Gallus gallus C1R complement subcomponent C1r

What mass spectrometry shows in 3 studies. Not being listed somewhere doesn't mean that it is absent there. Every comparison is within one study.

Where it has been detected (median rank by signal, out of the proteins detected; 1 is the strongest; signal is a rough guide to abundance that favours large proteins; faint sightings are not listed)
• brain  no. 2100 of 6300 (1 study)
• liver  no. 2500 of 5300 (1 study)

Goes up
• blood plasma of broiler chickens; severe necrotic enteritis vs control: 2.8x (n=9)